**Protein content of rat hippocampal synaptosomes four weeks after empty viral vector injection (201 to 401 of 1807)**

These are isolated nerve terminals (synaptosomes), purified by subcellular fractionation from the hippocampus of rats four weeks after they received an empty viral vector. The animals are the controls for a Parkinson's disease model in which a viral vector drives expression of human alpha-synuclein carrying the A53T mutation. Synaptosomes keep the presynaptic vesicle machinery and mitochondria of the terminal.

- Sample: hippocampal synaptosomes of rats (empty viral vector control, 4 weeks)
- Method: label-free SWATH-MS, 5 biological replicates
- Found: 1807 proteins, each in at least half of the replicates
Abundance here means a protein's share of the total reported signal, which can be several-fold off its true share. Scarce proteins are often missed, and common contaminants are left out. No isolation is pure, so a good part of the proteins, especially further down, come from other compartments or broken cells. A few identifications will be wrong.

| rank | symbol | name | share (%) |
| --- | --- | --- | --- |
| 201 | Rab11b | Ras-related protein Rab-11B | 0.11 |
| 202 | Atp1b2 | Sodium/potassium-transporting ATPase subunit beta | 0.11 |
| 203 | Clta | Clathrin light chain | 0.1 |
| 204 | Opcml | Opioid-binding protein/cell adhesion molecule | 0.1 |
| 205 | Slc12a5 | Solute carrier family 12 member 5 | 0.1 |
| 206 | Npepps | Aminopeptidase | 0.1 |
| 207 | Ywhab | 14-3-3 protein beta/alpha | 0.1 |
| 208 | Nipsnap2 | Glioblastoma amplified sequence | 0.1 |
| 209 | Prdx3 | Thioredoxin-dependent peroxide reductase, mitochondrial | 0.1 |
| 210 | Prdx2 | Peroxiredoxin-2 | 0.099 |
| 211 | Camk2d | Calcium/calmodulin-dependent protein kinase type II subunit delta | 0.098 |
| 212 | Dnm1l | Dynamin-1-like protein | 0.097 |
| 213 | Camkv | CaM kinase-like vesicle-associated protein | 0.097 |
| 214 | Palm | Paralemmin-1 | 0.096 |
| 215 | Arpc2 | Arp2/3 complex 34 kDa subunit | 0.096 |
| 216 | Nptn | Neuroplastin | 0.095 |
| 217 | Gap43 | Neuromodulin | 0.094 |
| 218 | Gja1 | Gap junction alpha-1 protein | 0.093 |
| 219 | Wdr1 | WD repeat-containing protein 1 | 0.092 |
| 220 | Tppp | Tubulin polymerization promoting protein | 0.092 |
| 221 | Cand1 | Cullin-associated NEDD8-dissociated protein 1 | 0.091 |
| 222 | Samm50 | Sorting and assembly machinery component 50 homolog | 0.089 |
| 223 | Hapln1 | Hyaluronan and proteoglycan link protein 1 | 0.089 |
| 224 | Sv2a | Synaptic vesicle glycoprotein 2A | 0.089 |
| 225 | Cpne6 | Copine-6 | 0.089 |
| 226 | Rps9 | Small ribosomal subunit protein uS4 | 0.088 |
| 227 | Ndufv2 | NADH dehydrogenase [ubiquinone] flavoprotein 2, mitochondrial | 0.088 |
| 228 | Ap2s1 | AP-2 complex subunit sigma | 0.087 |
| 229 | Icam5 | Intercellular adhesion molecule 5 | 0.087 |
| 230 | Ppp2r1a | Protein phosphatase 2 scaffold subunit A alpha | 0.087 |
| 231 | Hsd17b10 | 3-hydroxyacyl-CoA dehydrogenase type-2 | 0.087 |
| 232 | Me3 | Malic enzyme | 0.087 |
| 233 | Sod1 | Superoxide dismutase [Cu-Zn] | 0.087 |
| 234 | Mapk1 | Mitogen-activated protein kinase 1 | 0.086 |
| 235 | Cend1 | Cell cycle exit and neuronal differentiation protein 1 | 0.086 |
| 236 | Rpsa | Small ribosomal subunit protein uS2 | 0.086 |
| 237 | A0A140TAA1 |  | 0.086 |
| 238 | Rack1 | Small ribosomal subunit protein RACK1 | 0.085 |
| 239 | Gnb2 | Guanine nucleotide-binding protein G(I)/G(S)/G(T) subunit beta-2 | 0.085 |
| 240 | Apoe | Apolipoprotein E | 0.085 |
| 241 | Anxa5 | Annexin A5 | 0.084 |
| 242 | Pebp1 | Phosphatidylethanolamine-binding protein 1 | 0.084 |
| 243 | Cyc1 | Cytochrome c-1 | 0.083 |
| 244 | Atp2b3 | Calcium-transporting ATPase | 0.082 |
| 245 | Ndrg2 | Protein NDRG2 | 0.082 |
| 246 | Gcn1 | Stalled ribosome sensor GCN1 | 0.082 |
| 247 | Ivd | Isovaleryl-CoA dehydrogenase, mitochondrial | 0.082 |
| 248 | Cct2 | T-complex protein 1 subunit beta | 0.081 |
| 249 | Lgi1 | Leucine-rich glioma-inactivated protein 1 | 0.081 |
| 250 | Gnai2 | Guanine nucleotide-binding protein G(i) subunit alpha-2 | 0.081 |
| 251 | Cyfip2 | Cytoplasmic FMR1-interacting protein | 0.081 |
| 252 | Hsp90aa1 | Heat shock protein HSP 90-alpha | 0.08 |
| 253 | Dpp6 | A-type potassium channel modulatory protein DPP6 | 0.08 |
| 254 | Dctn2 | Dynactin subunit 2 | 0.08 |
| 255 | Lsamp | Limbic system-associated membrane protein | 0.079 |
| 256 | Slc25a22 | Mitochondrial glutamate carrier 1 | 0.079 |
| 257 | Gnaq | Guanine nucleotide-binding protein subunit alpha | 0.079 |
| 258 | Stip1 | Stress-induced-phosphoprotein 1 | 0.079 |
| 259 | Ndufa8 | NADH dehydrogenase [ubiquinone] 1 alpha subcomplex subunit 8 | 0.079 |
| 260 | Atp5me | ATP synthase F(0) complex subunit e, mitochondrial | 0.079 |
| 261 | Cct6a | T-complex protein 1 subunit zeta | 0.078 |
| 262 | Acad9 | Complex I assembly factor ACAD9, mitochondrial | 0.078 |
| 263 | Necap1 | Adaptin ear-binding coat-associated protein 1 | 0.078 |
| 264 | ES1 | ES1 protein homolog, mitochondrial | 0.078 |
| 265 | Eef2 | Elongation factor 2 | 0.077 |
| 266 | Map4 | Microtubule-associated protein | 0.077 |
| 267 | Rplp0 | Large ribosomal subunit protein uL10 | 0.077 |
| 268 | Ndufb11 | NADH dehydrogenase [ubiquinone] 1 beta subcomplex subunit 11, mitochondrial | 0.077 |
| 269 | Rhob | Rho-related GTP-binding protein RhoB | 0.077 |
| 270 | Pdia6 | Protein disulfide-isomerase A6 | 0.076 |
| 271 | Aldh6a1 | methylmalonate-semialdehyde dehydrogenase (CoA acylating) | 0.076 |
| 272 | Epb41l2 | Erythrocyte membrane protein band 4.1-like 2 | 0.076 |
| 273 | Cltb | Clathrin light chain B | 0.076 |
| 274 | Arpc1a | Actin-related protein 2/3 complex subunit 1A | 0.076 |
| 275 | Atp6v1d | V-type proton ATPase subunit D | 0.076 |
| 276 | Pck2 | Phosphoenolpyruvate carboxykinase [GTP], mitochondrial | 0.076 |
| 277 | Acot9 | Acyl-CoA thioesterase 9 | 0.075 |
| 278 | Capzb | F-actin-capping protein subunit beta | 0.075 |
| 279 | Cap2 | Adenylyl cyclase-associated protein 2 | 0.074 |
| 280 | Sncb | Beta-synuclein | 0.074 |
| 281 | Idh2 | Isocitrate dehydrogenase [NADP], mitochondrial | 0.073 |
| 282 | Pcdh1 | Protocadherin 1 | 0.073 |
| 283 | Cacna2d1 | Calcium voltage-gated channel auxiliary subunit alpha2delta 1 | 0.073 |
| 284 | Rpl4 | Large ribosomal subunit protein uL4 | 0.073 |
| 285 | Phgdh | D-3-phosphoglycerate dehydrogenase | 0.072 |
| 286 | Sh3gl2 | Endophilin-A1 | 0.072 |
| 287 | Actr3 | Actin-related protein 3 | 0.072 |
| 288 | Rps18l5 | Small ribosomal subunit protein uS13 | 0.072 |
| 289 | Eef1g | Elongation factor 1-gamma | 0.071 |
| 290 | Gdap1 | Ganglioside-induced differentiation-associated protein 1 | 0.071 |
| 291 | Sptbn2 | Spectrin beta chain | 0.071 |
| 292 | Cct5 | T-complex protein 1 subunit epsilon | 0.071 |
| 293 | Rap1gds1 | Rap1 GTPase-GDP dissociation stimulator 1 | 0.07 |
| 294 | Dpysl3 | Dihydropyrimidinase-related protein 3 | 0.07 |
| 295 | Anks1b | Ankyrin repeat and sterile alpha motif domain containing 1B | 0.069 |
| 296 | Syngr3 | Synaptogyrin 3 | 0.069 |
| 297 | F1LQS3 |  | 0.069 |
| 298 | Pfkp | ATP-dependent 6-phosphofructokinase, platelet type | 0.068 |
| 299 | Actr2 | Actin-related protein 2 | 0.067 |
| 300 | Lrpprc | Leucine-rich PPR motif-containing protein, mitochondrial | 0.067 |
| 301 | Rpn1 | Dolichyl-diphosphooligosaccharide--protein glycosyltransferase subunit 1 | 0.066 |
| 302 | Cadm3 | Cell adhesion molecule 3 | 0.066 |
| 303 | Acsl6 | Long-chain-fatty-acid--CoA ligase | 0.066 |
| 304 | Grin1 | Glutamate receptor ionotropic, NMDA 1 | 0.066 |
| 305 | Wdr7 | WD repeat-containing protein 7 | 0.066 |
| 306 | Apoo | MICOS complex subunit | 0.066 |
| 307 | Cpne7 | Copine-7 | 0.066 |
| 308 | Nptx1 | Neuronal pentraxin-1 | 0.065 |
| 309 | Ak4 | Adenylate kinase 4, mitochondrial | 0.065 |
| 310 | Cntnap1 | Contactin-associated protein 1 | 0.065 |
| 311 | Sfxn5 | Sideroflexin-5 | 0.065 |
| 312 | Prdx6 | Peroxiredoxin-6 | 0.065 |
| 313 | Mpp2 | MAGUK p55 subfamily member 2 | 0.065 |
| 314 | Hsph1 | Heat shock protein 105 kDa | 0.064 |
| 315 | Acly | ATP-citrate synthase | 0.064 |
| 316 | Nptxr | Neuronal pentraxin receptor | 0.064 |
| 317 | Dbn1 | Drebrin | 0.064 |
| 318 | Atl1 | Atlastin-1 | 0.063 |
| 319 | E9PSV5 |  | 0.063 |
| 320 | Qdpr | Dihydropteridine reductase | 0.063 |
| 321 | F1LPS8 |  | 0.063 |
| 322 | Eef1b2 | Elongation factor 1-beta | 0.062 |
| 323 | Nnt | NAD(P) transhydrogenase, mitochondrial | 0.062 |
| 324 | Sv2b | Synaptic vesicle glycoprotein 2B | 0.062 |
| 325 | Wasf1 | Actin-binding protein WASF1 | 0.062 |
| 326 | Pde2a | Phosphodiesterase | 0.062 |
| 327 | Acot7 | Cytosolic acyl coenzyme A thioester hydrolase | 0.062 |
| 328 | Rps16 | Small ribosomal subunit protein uS9 | 0.061 |
| 329 | Lancl1 | Glutathione S-transferase LANCL1 | 0.061 |
| 330 | Calr | Calreticulin | 0.061 |
| 331 | Add2 | Adducin 2 | 0.061 |
| 332 | Mthfd1l | Monofunctional C1-tetrahydrofolate synthase, mitochondrial | 0.061 |
| 333 | Crym | Ketimine reductase mu-crystallin | 0.061 |
| 334 | Glo1 | Lactoylglutathione lyase | 0.061 |
| 335 | Maob | Amine oxidase [flavin-containing] B | 0.06 |
| 336 | Capza2 | F-actin-capping protein subunit alpha-2 | 0.06 |
| 337 | Slc6a11 | Sodium- and chloride-dependent GABA transporter 3 | 0.06 |
| 338 | Iars2 | Isoleucine--tRNA ligase, mitochondrial | 0.059 |
| 339 | Rps13l1 | Small ribosomal subunit protein uS15 | 0.059 |
| 340 | Q6P6T6 |  | 0.059 |
| 341 | Eef1a2 | Elongation factor 1-alpha 2 | 0.059 |
| 342 | Pgam1 | Phosphoglycerate mutase 1 | 0.059 |
| 343 | Epb41l1 | Erythrocyte membrane protein band 4.1-like 1 | 0.059 |
| 344 | Etfdh | Electron transfer flavoprotein-ubiquinone oxidoreductase | 0.059 |
| 345 | Ca2 | Carbonic anhydrase 2 | 0.058 |
| 346 | Sgip1 | SH3-containing GRB2-like protein 3-interacting protein 1 | 0.058 |
| 347 | Omg | Oligodendrocyte-myelin glycoprotein | 0.058 |
| 348 | Rab10 | small monomeric GTPase | 0.058 |
| 349 | Septin3 | Neuronal-specific septin-3 | 0.057 |
| 350 | Slc8a2 | Sodium/calcium exchanger 2 | 0.057 |
| 351 | Vapa | Vesicle-associated membrane protein-associated protein A | 0.057 |
| 352 | Map1b | Microtubule-associated protein 1B | 0.057 |
| 353 | Bcan | Brevican core protein | 0.057 |
| 354 | Aak1 | AP2-associated protein kinase 1 | 0.057 |
| 355 | Aldh2 | aldehyde dehydrogenase (NAD(+)) | 0.056 |
| 356 | Rps3a | Small ribosomal subunit protein eS1 | 0.056 |
| 357 | Alcam | CD166 antigen | 0.056 |
| 358 | Pld3 | 5'-3' exonuclease PLD3 | 0.056 |
| 359 | Uba1 | Ubiquitin-like modifier-activating enzyme 1 | 0.055 |
| 360 | Etfb | Electron transfer flavoprotein subunit beta | 0.055 |
| 361 | C1qbp | Complement component 1 Q subcomponent-binding protein, mitochondrial | 0.055 |
| 362 | Ctnnb1 | Catenin beta 1 | 0.055 |
| 363 | Rpl7a | 60S ribosomal protein L7a | 0.055 |
| 364 | Aldh1b1 | aldehyde dehydrogenase (NAD(+)) | 0.054 |
| 365 | Nefm | Neurofilament medium polypeptide | 0.054 |
| 366 | Gnai1 | Guanine nucleotide-binding protein G(i) subunit alpha-1 | 0.054 |
| 367 | Atp8a1 | Phospholipid-transporting ATPase | 0.054 |
| 368 | Cct7 | T-complex protein 1 subunit eta | 0.054 |
| 369 | Anxa3 | Annexin A3 | 0.054 |
| 370 | Ndufs8 | NADH dehydrogenase [ubiquinone] iron-sulfur protein 8, mitochondrial | 0.053 |
| 371 | Lonp1 | Lon protease homolog, mitochondrial | 0.053 |
| 372 | Ap1b1 | AP complex subunit beta | 0.053 |
| 373 | Cox7a2l | Cytochrome c oxidase subunit 7A2-like, mitochondrial | 0.053 |
| 374 | Dlg3 | Discs large MAGUK scaffold protein 3 | 0.052 |
| 375 | Ndufa12 | NADH dehydrogenase [ubiquinone] 1 alpha subcomplex subunit 12 | 0.052 |
| 376 | Hpca | Neuron-specific calcium-binding protein hippocalcin | 0.052 |
| 377 | Prdx1l1 | Peroxiredoxin-1 | 0.052 |
| 378 | Scamp5 | Secretory carrier-associated membrane protein | 0.051 |
| 379 | Q5U328 |  | 0.051 |
| 380 | Rab3a | Ras-related protein Rab-3A | 0.051 |
| 381 | Pdhx | Dihydrolipoamide acetyltransferase component of pyruvate dehydrogenase complex | 0.051 |
| 382 | Cap1 | Adenylyl cyclase-associated protein 1 | 0.051 |
| 383 | Flot1 | Flotillin-1 | 0.051 |
| 384 | Cyb5r1 | NADH-cytochrome b5 reductase | 0.05 |
| 385 | Dnajc6 | Auxilin | 0.05 |
| 386 | Cpe | Carboxypeptidase E | 0.05 |
| 387 | Pygm | Alpha-1,4 glucan phosphorylase | 0.049 |
| 388 | Trap1 | Heat shock protein 75 kDa, mitochondrial | 0.049 |
| 389 | Q6IMX4 |  | 0.049 |
| 390 | Coro1a | Coronin-1A | 0.049 |
| 391 | Gstm1 | Glutathione S-transferase Mu 1 | 0.049 |
| 392 | A0A0G2K4Y7 |  | 0.049 |
| 393 | Pabpc1 | Polyadenylate-binding protein 1 | 0.049 |
| 394 | Oxct1 | Succinyl-CoA:3-ketoacid coenzyme A transferase 1, mitochondrial | 0.049 |
| 395 | Scn2b | Sodium channel regulatory subunit beta-2 | 0.048 |
| 396 | Ran | GTP-binding nuclear protein Ran | 0.048 |
| 397 | Rplp2l2 | Large ribosomal subunit protein P2 | 0.048 |
| 398 | Flot2 | Flotillin-2 | 0.048 |
| 399 | Otub1 | Ubiquitin thioesterase OTUB1 | 0.048 |
| 400 | Mcu | Calcium uniporter protein | 0.048 |
| 401 | Efhd2 | EF-hand domain-containing protein D2 | 0.048 |